PA0062, Lipoprotein in Pseudomonas aeruginosa [Q9I770]

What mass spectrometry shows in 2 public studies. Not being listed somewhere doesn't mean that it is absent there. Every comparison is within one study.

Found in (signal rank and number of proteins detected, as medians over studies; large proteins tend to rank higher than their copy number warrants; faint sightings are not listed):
  cultured cells (Pseudomonas aeruginosa with Pseudomonas phage WCHPA-P1); #1600 of 3400 (1 study)

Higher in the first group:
  Pseudomonas aeruginosa clinical isolate LESB58 grown in cation-adjusted Mueller-Hinton broth | hydrogen peroxide (2 h) vs untreated 2 h control | 8.7-fold (n=4)
  Pseudomonas aeruginosa clinical isolate LESB58 grown in cation-adjusted Mueller-Hinton broth | carbenicillin (4 h) vs untreated 4 h control | 4.4-fold (n=4)